glyA, Serine hydroxymethyltransferase, Proteus mirabilis

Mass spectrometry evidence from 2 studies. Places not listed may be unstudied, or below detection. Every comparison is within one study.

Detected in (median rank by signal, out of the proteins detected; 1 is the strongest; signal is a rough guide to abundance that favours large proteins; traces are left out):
- biofilm (Proteus mirabilis with Escherichia coli)	#98 of 5300 (1 study)
- biofilm (Proteus mirabilis with Escherichia coli with Enterococcus faecalis)	#140 of 5700 (1 study)
- cultured cells	#75 of 1700 (1 study)
- biofilm (Proteus mirabilis with Enterococcus faecalis)	#160 of 5000 (1 study)